PA14_68620 – Phosphatidic acid phosphatase type 2/haloperoxidase domain-containing protein in Pseudomonas aeruginosa

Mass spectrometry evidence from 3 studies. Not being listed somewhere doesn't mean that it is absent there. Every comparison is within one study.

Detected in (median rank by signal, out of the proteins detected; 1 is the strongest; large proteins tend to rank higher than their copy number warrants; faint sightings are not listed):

* cultured cells — #2100 of 3400 (2 studies, 1600 to 2700)

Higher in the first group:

* Pseudomonas aeruginosa UCBPP-PA14 cells in MOPS minimal medium | nutrient-replete growth vs 48 h nitrogen starvation | 2.3x (n=4)
* Pseudomonas aeruginosa PA14 liquid cultures | 3 h vs 1 h of growth | 1.8x (n=4)